Selenot – Thioredoxin reductase-like selenoprotein T, Rattus norvegicus [Q1H5H1]

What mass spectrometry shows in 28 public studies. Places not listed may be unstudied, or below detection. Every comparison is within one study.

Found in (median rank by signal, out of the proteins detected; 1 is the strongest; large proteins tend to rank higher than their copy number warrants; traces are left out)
  thymus | no. 920 of 3800 (1 study)
  INS-1E cells | no. 1600 of 10000 (1 study)
  spermatids | no. 1300 of 4200 (1 study)
  spinal cord | no. 1500 of 4900 (3 studies, 910 to 1800)
  glomerulus | no. 1800 of 6200 (1 study)
  kidney tubules | no. 1800 of 5900 (1 study)
  spermatocytes | no. 1600 of 4300 (1 study)
  INS-1 832/13 cells | no. 1700 of 3200 (1 study)
  liver | no. 1800 of 3700 (5 studies, 1100 to 2500)
  trigeminal ganglion | no. 2200 of 4800 (1 study)
  kidney | no. 2900 of 7600 (2 studies, 2800 to 3000)
  INS-1 cells | no. 2400 of 4600 (1 study)
  Sertoli cells | no. 2500 of 4400 (1 study)
  submandibular gland | no. 2700 of 4700 (1 study)
  oligodendrocyte precursor cells | no. 2300 of 3400 (1 study)
  heart | no. 3500 of 6400 (3 studies, 2500 to 4400)
  hippocampus | no. 4100 of 8000 (3 studies, 2200 to 5500)
  cortical neurons | no. 3100 of 4700 (1 study)
  cerebellar white matter | no. 3300 of 4900 (1 study)
  cerebellum molecular layer | no. 3600 of 5100 (1 study)
  primitive heart tube | no. 4500 of 7100 (1 study)
  heart primordium | no. 4600 of 7200 (1 study)

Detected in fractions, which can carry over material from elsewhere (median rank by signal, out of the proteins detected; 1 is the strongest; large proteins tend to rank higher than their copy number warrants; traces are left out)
  INS-1E cells, membranes | no. 890 of 9300 (1 study)
  liver, microsomes | no. 1100 of 5400 (1 study)
  INS-1E cells, nucleus | no. 2100 of 9300 (1 study)

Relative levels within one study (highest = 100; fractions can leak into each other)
  angiotumoroids 100, microvascular fragment spheroids 80, tumor cell spheroids 40
  fractions of INS-1E cells: membranes 100, whole 61, nucleus 42

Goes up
  angiotumoroids of primary rat breast tumor cells co-cultured with adipose-derived microvascular fragments in low-attachment culture vs spheroids of primary rat breast tumor cells grown in low-attachment culture | angiotumoroid (tumor cells plus microvascular fragments) vs tumor cell spheroid | 2.5x (n=4)